# stc-1 – Heat shock 70 kDa protein 13, Caenorhabditis elegans

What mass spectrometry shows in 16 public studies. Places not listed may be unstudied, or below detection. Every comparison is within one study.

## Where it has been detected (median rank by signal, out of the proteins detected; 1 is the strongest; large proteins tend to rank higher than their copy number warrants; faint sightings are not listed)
* intestine: rank 1500 of 2100 (1 study)
* whole animal: rank 2400 of 5000 (3 studies, 2300 to 3300)
* whole organism: rank 2400 of 4500 (5 studies, 2200 to 3200)
* young adult: rank 2800 of 5200 (2 studies, 2300 to 3300)
* whole body: rank 2800 of 5100 (4 studies, 2600 to 3200)

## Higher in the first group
* daf-2(e1370) vs wild type, both at day 15 of adulthood, in whole adult C. elegans worms: 4.3x (n=4)

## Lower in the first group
* adult day 5 vs adult day 1, in single whole adult Caenorhabditis elegans worms: 1.6x (n=11)
* day 15 vs day 1 of adulthood, wild type, in whole adult C. elegans worms: 2.4x (n=4)
* adult day 12 vs adult day 2, both control RNAi, in whole adult Caenorhabditis elegans worms fed E. coli HT115: 1.5x (n=5)

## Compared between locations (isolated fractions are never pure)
* gonad vs intestine, single-worm tissue, in Caenorhabditis elegans: quantified only in intestine, 1 worm (n=6)
* gonad vs intestine, tissue pooled from five worms, in Caenorhabditis elegans: 19x lower (n=4)